**Homo sapiens NSD2 – Histone-lysine N-methyltransferase NSD2 (entries 1 to 292 of 584)**

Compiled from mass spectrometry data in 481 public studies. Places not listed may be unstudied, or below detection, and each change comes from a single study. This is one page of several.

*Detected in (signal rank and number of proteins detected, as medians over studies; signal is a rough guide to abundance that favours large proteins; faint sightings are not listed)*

* NCI-H929 cells — rank 140 of 8500 (1 study)
* HPAC cells — rank 170 of 6100 (1 study)
* KMS-34 cells — rank 160 of 4700 (1 study)
* ES-2 cells — rank 170 of 4800 (1 study)
* IGROV1 cells — rank 180 of 5200 (1 study)
* D283 Med cells — rank 420 of 9600 (1 study)
* NIH:OVCAR-3 cells — rank 350 of 4900 (1 study)
* embryoid bodies — rank 480 of 7200 (1 study)
* CaOV3 cells — rank 500 of 5000 (1 study)
* iPSC-derived neuronal cells — rank 640 of 7600 (1 study)
* iPSC-derived neural cells — rank 730 of 8300 (1 study)
* LM2 cells — rank 710 of 7400 (1 study)
* MOLT-4 cells — rank 700 of 5600 (2 studies, 600 to 800)
* OPM-2 cells — rank 890 of 8100 (1 study)
* OVSAHO cells — rank 740 of 5000 (1 study)
* NALM-6 cells — rank 1100 of 8100 (1 study)
* fibroblasts (Homo sapiens with Murine respirovirus) — rank 1100 of 7300 (1 study)
* TIG-3 cells — rank 1100 of 6700 (1 study)
* PEO1 cells — rank 1100 of 6300 (1 study)
* renal proximal tubular epithelial cells (Homo sapiens with BK polyomavirus) — rank 1200 of 7500 (1 study)
* JJN-3 cells — rank 1300 of 8400 (1 study)
* RC-K8 cells — rank 1200 of 7800 (1 study)
* JHOC-5 cells — rank 1200 of 6900 (2 studies, 370 to 2000)
* T-REx-293 cells — rank 1400 of 8900 (1 study)
* T-ALL cells — rank 1300 of 7500 (1 study)
* renal proximal tubular epithelial cells — rank 1400 of 7500 (1 study)
* OV231 cells — rank 1400 of 7200 (1 study)
* Huh7 cells (Homo sapiens with Severe acute respiratory syndrome coronavirus 2) — rank 1500 of 7600 (1 study)
* KBM-7 cells — rank 1600 of 7500 (1 study)
* 1BR3-hTERT cells — rank 1600 of 7400 (1 study)
* 293T cells — rank 1700 of 7600 (1 study)
* ovarian clear cell carcinoma cells — rank 1600 of 6100 (1 study)
* neural progenitor cells — rank 1700 of 7300 (3 studies, 1100 to 1900)
* OCI-Ly1 cells — rank 1800 of 7900 (1 study)
* 293T cells (Homo sapiens with Severe acute respiratory syndrome coronavirus 2) — rank 1800 of 7600 (1 study)
* Flp-In T-REx 293 cells — rank 1900 of 8300 (1 study)
* NBL-S cells — rank 1300 of 3900 (1 study)
* K029A cells — rank 1800 of 6600 (1 study)
* 1321N1 cells — rank 2300 of 11000 (1 study)
* foreskin fibroblasts — rank 1900 of 7200 (1 study)
* luminal progenitor cells — rank 1700 of 5800 (1 study)
* NLF cells — rank 1300 of 3600 (1 study)
* SEM cells — rank 2000 of 8100 (1 study)
* glioblastoma cells — rank 1700 of 5400 (2 studies, 1100 to 2300)
* HT-1080 cells — rank 2100 of 8500 (2 studies, 1800 to 2500)
* stem cell-derived cerebral organoids — rank 1700 of 5600 (1 study)
* BT-20 cells — rank 2100 of 8100 (1 study)
* HFFF-TERT fibroblasts (Homo sapiens with human cytomegalovirus) — rank 1800 of 5800 (1 study)
* MDA-MB-231-LM2 cells — rank 1800 of 5600 (1 study)
* Ishikawa cells — rank 2000 of 6800 (1 study)
* NCI-H660 cells — rank 2400 of 9500 (1 study)
* MAST109 cells — rank 2300 of 8700 (1 study)
* Huh7 cells (Homo sapiens with MERS coronavirus) — rank 2000 of 6900 (1 study)
* HFFF-TERT fibroblasts (Homo sapiens with Vaccinia virus) — rank 2100 of 6900 (2 studies, 1600 to 2500)
* HPB-ALL cells — rank 1400 of 3200 (1 study)
* HFFF-TERT fibroblasts — rank 2100 of 6900 (2 studies, 1600 to 2500)
* LP-1 cells — rank 2300 of 8100 (1 study)
* A549 cells (Homo sapiens with Simian adenovirus Y25 with Severe acute respiratory syndrome coronavirus 2) — rank 2000 of 6400 (1 study)
* OCI cells — rank 1400 of 2900 (1 study)
* ALL-SIL cells — rank 1500 of 3300 (1 study)
* urothelial cells — rank 2300 of 7500 (1 study)
* diffuse intrinsic pontine glioma cells — rank 1400 of 2600 (1 study)
* urothelial cells (Homo sapiens with BK polyomavirus) — rank 2300 of 7500 (1 study)
* P12-ICHIKAWA cells — rank 1500 of 3300 (1 study)
* Jurkat cells — rank 2200 of 6500 (12 studies, middle half 2000 to 2900)
* cerebral organoids — rank 2000 of 5400 (8 studies, middle half 1500 to 2400)
* osteosarcoma cells — rank 2300 of 7100 (1 study)
* cancer cell lines — rank 2300 of 6900 (2 studies, 1400 to 3200)
* CCRF-CEM cells — rank 1700 of 3600 (1 study)
* double-positive cells — rank 2100 of 5800 (1 study)
* Burkitt lymphoma tumor — rank 1900 of 4900 (1 study)
* SUM159PT cells — rank 2200 of 6400 (3 studies, 1800 to 2500)
* fibroblasts — rank 2400 of 7300 (3 studies, 1100 to 4500)
* OVCAR-8 cells — rank 2300 of 6300 (2 studies, 1300 to 3200)
* iPSC-derived midbrain progenitor cells — rank 2300 of 6700 (1 study)
* KARPAS-45 cells — rank 1700 of 3400 (1 study)
* AC16 cells (Homo sapiens with Severe acute respiratory syndrome coronavirus 2) — rank 1900 of 4400 (1 study)
* neurons — rank 2200 of 5800 (1 study)
* GAMG cells — rank 2500 of 7400 (1 study)
* HEK293T cells (Homo sapiens with Severe acute respiratory syndrome coronavirus 2) — rank 2100 of 5200 (1 study)
* giant cell tumor of bone cells — rank 2500 of 7000 (1 study)
* cultured breast cell line — rank 2500 of 6900 (1 study)
* ventricular zone — rank 1500 of 2600 (1 study)
* LS180 cells — rank 3100 of 11000 (1 study)
* HL-60 cells — rank 2300 of 5800 (2 studies, 1500 to 3100)
* cervical squamous cell carcinoma cells — rank 2400 of 6300 (1 study)
* KCNR cells — rank 2800 of 8700 (1 study)
* Merkel cell carcinoma xenograft tumor (Homo sapiens with Mus musculus) — rank 3100 of 11000 (1 study)
* Mast97 cells — rank 2800 of 8700 (1 study)
* pluripotent stem cell-derived neurons — rank 1900 of 4100 (1 study)
* choroid plexus organoids — rank 2500 of 6300 (1 study)
* HaCaT cells (Homo sapiens with Human alphaherpesvirus 1) — rank 2400 of 5800 (1 study)
* AML cells — rank 2400 of 6000 (1 study)
* CD4+ T cells — rank 2800 of 7700 (2 studies, 1300 to 4200)
* SU.86.86 cells — rank 2800 of 7900 (1 study)
* MEL202 R625G-DEG cells — rank 2800 of 7900 (1 study)
* KG-1a cells — rank 2400 of 6000 (1 study)
* SK-N-BE(2) cells — rank 2400 of 5600 (1 study)
* THP-1 cells — rank 2500 of 6000 (6 studies, 1200 to 3300)
* GP2d cells — rank 2500 of 6200 (1 study)
* U1 cells (Homo sapiens with Human immunodeficiency virus 1) — rank 2600 of 6400 (1 study)
* SH-SY5Y cells — rank 2800 of 7500 (11 studies, middle half 2000 to 3400)
* Huh7 cells — rank 2800 of 7600 (7 studies, 1400 to 4900)
* glioma stem cells — rank 2700 of 7000 (3 studies, 1600 to 4800)
* MDA-MB-231 cells — rank 2500 of 6000 (18 studies, middle half 2100 to 3000)
* embryonic stem cells — rank 2900 of 8000 (4 studies, 1000 to 3200)
* gastric cancer cell lines — rank 2900 of 7500 (1 study)
* U937 cells — rank 2500 of 5800 (5 studies, 930 to 2800)
* SK-OV-3 cells — rank 2100 of 3900 (1 study)
* bone marrow mesenchymal stem cells — rank 2800 of 7100 (1 study)
* T24 cells — rank 3000 of 7700 (2 studies, 1400 to 4500)
* neural stem cells — rank 3100 of 8400 (2 studies, 2900 to 3300)
* bone marrow plasma cells — rank 2600 of 5900 (1 study)
* Hep3B2.1-7 cells — rank 2700 of 6600 (1 study)
* HK-2 cells (Homo sapiens with Severe acute respiratory syndrome coronavirus 2) — rank 2200 of 4300 (1 study)
* SeAx cells — rank 2000 of 3500 (1 study)
* induced neurons — rank 3000 of 7600 (3 studies, 2600 to 4900)
* SW620 cells — rank 2900 of 7200 (2 studies, 2500 to 3400)
* HAP1 cells — rank 2900 of 7100 (11 studies, middle half 2000 to 3600)
* iPSC-derived cardioids — rank 2300 of 4600 (1 study)
* LNCaP AI cells — rank 2800 of 6700 (1 study)
* tumor pericytes — rank 2600 of 5600 (1 study)
* brain organoids (Homo sapiens with Oropouche virus) — rank 2500 of 5200 (1 study)
* SK-MEL-147 cells — rank 3100 of 8000 (1 study)
* A673 cells — rank 2700 of 5900 (2 studies, 1800 to 3600)
* SW480 cells — rank 3200 of 8500 (3 studies, 1300 to 5000)
* HCT116 cells — rank 2900 of 6700 (12 studies, middle half 2700 to 3700)
* SNU-423 cells — rank 2900 of 6600 (1 study)
* ML-2 cells — rank 2700 of 5800 (1 study)
* CD34+ hematopoietic stem/progenitor cells — rank 3000 of 7000 (1 study)
* iPSC-derived cardiomyocytes — rank 3300 of 8600 (2 studies, 3000 to 3700)
* HSMM-C3 cells — rank 2300 of 4100 (1 study)
* T2 cells — rank 2500 of 4700 (1 study)
* cultured cancer cells — rank 3300 of 8300 (1 study)
* OVCAR-3 cells — rank 3400 of 8700 (2 studies, 1600 to 5100)
* EOL-1 cells — rank 2800 of 5900 (1 study)
* SK-N-BE(2) cells (Homo sapiens with Human alphaherpesvirus 3) — rank 2700 of 5600 (1 study)
* NCI-H1568 cells — rank 3100 of 7200 (1 study)
* OV81.2 cells — rank 3100 of 7200 (1 study)
* BE(2)-C cells — rank 2700 of 5400 (2 studies, 1500 to 3900)
* NB4 cells — rank 2800 of 6000 (1 study)
* CD8+ CAR-T cells — rank 2900 of 6400 (1 study)
* NB1 cells — rank 3300 of 8300 (2 studies, 2700 to 4000)
* HEK293 cells — rank 3100 of 7100 (30 studies, middle half 2600 to 4300)
* U-87 MG cells — rank 3300 of 7900 (2 studies, 2800 to 3700)
* RH36 cells — rank 2400 of 4300 (1 study)
* HSB-2 cells — rank 2100 of 3300 (1 study)
* LS1034 cells — rank 3300 of 7900 (1 study)
* A549 cells (Homo sapiens with Human adenovirus C serotype 5) — rank 2800 of 5600 (1 study)
* hTERT RPE-1 cells — rank 3300 of 7800 (2 studies, 3200 to 3400)
* HEK293T cells — rank 3000 of 6300 (25 studies, middle half 2200 to 3800)
* glioblastoma stem cells — rank 2200 of 3400 (1 study)
* SKM-1 cells — rank 2900 of 6000 (1 study)
* 22Rv1 cells — rank 2900 of 6000 (3 studies, 2400 to 4200)
* prostate tumor orthograft (Homo sapiens with Mus musculus) — rank 2100 of 3000 (1 study)
* lymphoma cell lines — rank 3600 of 9100 (1 study)
* iPSC-derived cardiac cells — rank 3100 of 6800 (1 study)
* SNU-C5 cells (Homo sapiens with Escherichia coli) — rank 3600 of 9100 (1 study)
* CHME3 cells — rank 2300 of 3800 (1 study)
* RKO cells — rank 3200 of 7100 (4 studies, 2000 to 4400)
* PLB-985 cells — rank 2900 of 5900 (1 study)
* MDA-MB-468 cells — rank 3100 of 6700 (3 studies, 2400 to 4500)
* TEX cells — rank 3200 of 6800 (1 study)
* T47D cells — rank 2900 of 5600 (1 study)
* osteoblasts — rank 3300 of 7100 (1 study)
* ARPE-19 cells — rank 3600 of 8300 (1 study)
* KYSE-270 cells — rank 3600 of 8300 (1 study)
* MCF10A cells — rank 3200 of 6500 (2 studies, 2200 to 4100)
* telencephalic organoids — rank 3000 of 5900 (1 study)
* THP-1 macrophages — rank 2500 of 4000 (2 studies, 570 to 4500)
* fibroblasts (Homo sapiens with Human betaherpesvirus 5) — rank 3300 of 6900 (1 study)
* KM12 cells — rank 3300 of 6700 (1 study)
* PL-21 cells — rank 3000 of 5700 (1 study)
* medulloblastoma tumor — rank 3600 of 8300 (1 study)
* SNU-C5 cells — rank 3600 of 8000 (1 study)
* LX-2 cells — rank 3400 of 7300 (2 studies, 3200 to 3700)
* Huh7 cells (Homo sapiens with SARS coronavirus) — rank 3200 of 6500 (1 study)
* BT-474 cells — rank 3500 of 7700 (2 studies, 2700 to 4400)
* induced pluripotent stem cells — rank 3500 of 7800 (11 studies, middle half 2800 to 4200)
* SD-1 cells — rank 3100 of 5700 (1 study)
* U2OS cells — rank 3500 of 7400 (9 studies, middle half 2200 to 4500)
* Ewing sarcoma xenograft tumors (Homo sapiens with Mus musculus) — rank 3000 of 5600 (1 study)
* MM.1S cells — rank 3100 of 5900 (7 studies, 1100 to 4500)
* 2-cell embryo — rank 3200 of 6100 (1 study)
* medulloblastoma — rank 3600 of 7700 (2 studies)
* SK-BR-3 cells — rank 3100 of 5600 (1 study)
* HLE-B3 cells — rank 2800 of 4600 (1 study)
* DAOY cells — rank 3500 of 7000 (1 study)
* TT cells — rank 3700 of 8100 (1 study)
* A549-ACE2 cells — rank 3300 of 6300 (1 study)
* OCI-AML3 cells — rank 3000 of 5200 (2 studies, 2200 to 3700)
* NT2-D1 cells — rank 2900 of 4800 (1 study)
* MD55A3 cells — rank 3700 of 7700 (1 study)
* H4 cells — rank 3000 of 5100 (1 study)
* A549-ACE2 cells (Homo sapiens with Severe acute respiratory syndrome coronavirus 2) — rank 3300 of 6300 (1 study)
* OCI-AML2 cells — rank 3000 of 5200 (2 studies, 2600 to 3500)
* mesenchymal stem cells — rank 3600 of 7200 (2 studies, 3200 to 3900)
* Ewing sarcoma cells — rank 3700 of 7300 (1 study)
* HMC3 cells — rank 3800 of 8100 (2 studies, 3300 to 4400)
* MCF7 cells — rank 3800 of 7800 (11 studies, middle half 2700 to 4600)
* DLD-1 cells — rank 4100 of 8900 (3 studies, 1800 to 4200)
* cortical organoids — rank 3400 of 6100 (1 study)
* A375R cells — rank 3300 of 5600 (1 study)
* MIA PaCa-2 cells — rank 3600 of 7000 (3 studies, 2200 to 3600)
* iPSC-derived astrocytes (Homo sapiens with JC polyomavirus) — rank 3800 of 7600 (1 study)
* A375 cells — rank 3400 of 6200 (7 studies, 1300 to 4800)
* MelJuSo cells — rank 3600 of 6700 (1 study)
* SK-MEL-28 cells — rank 4500 of 11000 (1 study)
* BLM cells — rank 3800 of 7700 (1 study)
* bladder cancer cell lines — rank 3100 of 4900 (1 study)
* U251 cells — rank 3600 of 6600 (2 studies, 3500 to 3700)
* A-498 cells — rank 3800 of 7400 (1 study)
* CD4+ CAR-T cells — rank 3200 of 5100 (1 study)
* OCI-AML5 cells — rank 3400 of 5900 (1 study)
* JeKo-1 cells — rank 3300 of 5500 (1 study)
* HEL92.1.7 cells — rank 3400 of 5800 (1 study)
* SIG-M5 cells — rank 3400 of 5800 (1 study)
* HUVEC-CS cells — rank 3500 of 5900 (1 study)
* astrocytes (Homo sapiens with Human immunodeficiency virus 1 with Severe acute respiratory syndrome coronavirus 2) — rank 3400 of 5600 (1 study)
* cancer-associated fibroblasts — rank 3600 of 6400 (1 study)
* UT-7 cells — rank 3500 of 5900 (1 study)
* SKOV3-IP1 cells — rank 3600 of 6300 (1 study)
* 143B cells — rank 3100 of 4500 (1 study)
* AC16 cells — rank 3700 of 6500 (2 studies, 3000 to 4300)
* NCI-H292 cells — rank 3500 of 6000 (1 study)
* Hs 578T cells — rank 3500 of 5600 (2 studies, 3100 to 3900)
* Ramos cells — rank 3400 of 5500 (2 studies, 2900 to 4000)
* Calu-3 cells — rank 4000 of 7400 (1 study)
* germinal vesicle oocytes — rank 3600 of 6000 (1 study)
* BJ-5ta cells — rank 3700 of 6400 (1 study)
* RS4;11 cells — rank 3500 of 5800 (1 study)
* A431 cells — rank 4100 of 8000 (2 studies, 3300 to 5000)
* LS174T cells — rank 3600 of 6000 (1 study)
* prostate cancer organoids — rank 3900 of 7100 (1 study)
* A549 cells (Homo sapiens with Severe acute respiratory syndrome coronavirus 2) — rank 3600 of 6000 (2 studies, 2200 to 5000)
* A549-hACE2 cells (Homo sapiens with Severe acute respiratory syndrome coronavirus 2) — rank 3800 of 6700 (1 study)
* SaOS-2 cells — rank 3400 of 5400 (2 studies, 2600 to 4300)
* SK-MEL-239 cells — rank 3200 of 4700 (1 study)
* H1299 cells — rank 4100 of 7500 (2 studies, 3800 to 4300)
* colon cancer cells — rank 3700 of 6100 (1 study)
* fibroblasts (Homo sapiens with human cytomegalovirus) — rank 3800 of 6600 (1 study)
* MM6 cells — rank 3600 of 5900 (1 study)
* H9 embryonic stem cells — rank 3200 of 4600 (1 study)
* MFM223 and MDA-MB-231 cells — rank 4000 of 6900 (1 study)
* Kasumi-1 cells — rank 3400 of 5200 (2 studies, 3000 to 3800)
* SET-2 cells — rank 3700 of 5900 (1 study)
* A549-hACE2 cells — rank 3900 of 6700 (1 study)
* astrocytes (Homo sapiens with Severe acute respiratory syndrome coronavirus 2) — rank 3600 of 5600 (1 study)
* RD cells — rank 4200 of 7700 (2 studies, 3000 to 5500)
* HaCaT cells — rank 4400 of 8400 (3 studies, 2400 to 6200)
* A549 cells — rank 4100 of 7400 (11 studies, middle half 3500 to 4800)
* Flp-In 293 cells — rank 4200 of 7700 (1 study)
* UM-UC-3 cells — rank 3500 of 5200 (1 study)
* lentoid bodies — rank 4500 of 8700 (1 study)
* blastocyst — rank 3700 of 5800 (1 study)
* Calu-3 cells (Homo sapiens with Severe acute respiratory syndrome coronavirus 2) — rank 4200 of 7400 (1 study)
* Caco-2 cells (Homo sapiens with Severe acute respiratory syndrome coronavirus 2) — rank 3900 of 6300 (2 studies, 3500 to 4300)
* HCT-15 cells — rank 3600 of 5400 (1 study)
* N/TERT-1 keratinocytes — rank 4100 of 6900 (1 study)
* HEK293 Flp-In cells — rank 4600 of 8400 (1 study)
* astrocytes — rank 3700 of 5600 (1 study)
* A2780 cells — rank 4300 of 7300 (3 studies, 380 to 4900)
* PANC-1 cells — rank 4600 of 8200 (2 studies, 3500 to 5600)
* EGI-1 cells — rank 3800 of 5800 (1 study)
* K562 cells — rank 4300 of 7400 (12 studies, middle half 3700 to 4900)
* HepG2 cells — rank 4500 of 7800 (10 studies, middle half 3100 to 5000)
* LPS141 cells — rank 4600 of 8200 (1 study)
* HMy2.C1R cells — rank 4500 of 7700 (1 study)
* HCCLM3 cells — rank 3900 of 5800 (1 study)
* SK-MEL-2 cells — rank 4600 of 8000 (1 study)
* Caco-2 cells — rank 4300 of 7100 (2 studies)
* COR-L24 cells — rank 4800 of 8500 (1 study)
* THP-1 macrophages (Homo sapiens with Vaccinia virus) — rank 4400 of 7200 (1 study)
* Mono-Mac-6 cells — rank 4000 of 6000 (1 study)
* iPSC-derived dopaminergic neurons — rank 4800 of 8800 (1 study)
* WM239A cells — rank 4400 of 7200 (1 study)
* HFFF-TERT fibroblasts (Homo sapiens with Human betaherpesvirus 5) — rank 4100 of 6200 (1 study)
* prostate cancer cells — rank 4800 of 8400 (2 studies)
* HT-29 cells — rank 4500 of 7500 (5 studies, 980 to 4800)
* pancreatic cancer cells — rank 4400 of 7000 (2 studies, 4000 to 4900)
* H441 cells — rank 4600 of 7700 (2 studies, 4400 to 4900)
* iPSC-derived neurons — rank 4600 of 7500 (4 studies, 2700 to 4600)
* dermal microvascular endothelial cells — rank 4400 of 6700 (2 studies, 4000 to 4800)
* PC-3 cells — rank 4800 of 7600 (3 studies, 4500 to 5400)
* HFFF2 cells (Homo sapiens with Human betaherpesvirus 5) — rank 4500 of 6800 (1 study)
* MV4-11 cells — rank 4600 of 6700 (3 studies, 3400 to 4800)
* QBI-293 cells — rank 4700 of 7000 (1 study)
* LNCaP cells — rank 5000 of 7800 (2 studies, 4400 to 5500)
* NCI-H1975 cells — rank 5100 of 7900 (1 study)
* EBC-1 cells — rank 4800 of 7100 (1 study)
* SW1463 cells — rank 5300 of 8600 (1 study)
* mesangial cells — rank 4800 of 6800 (1 study)